## Toxoplasma gondii TGGT1_233140, Deoxyuridine 5'-triphosphate nucleotidohydrolase

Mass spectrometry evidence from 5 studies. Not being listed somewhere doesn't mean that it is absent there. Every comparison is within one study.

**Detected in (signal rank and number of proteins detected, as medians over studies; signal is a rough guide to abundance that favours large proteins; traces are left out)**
- tachyzoites	no. 500 of 4400 (3 studies, 340 to 610)
- cultured cells	no. 380 of 2600 (1 study)

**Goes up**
- cultured human cells; Toxoplasma gondii infection vs uninfected: quantified only in infected (n=6)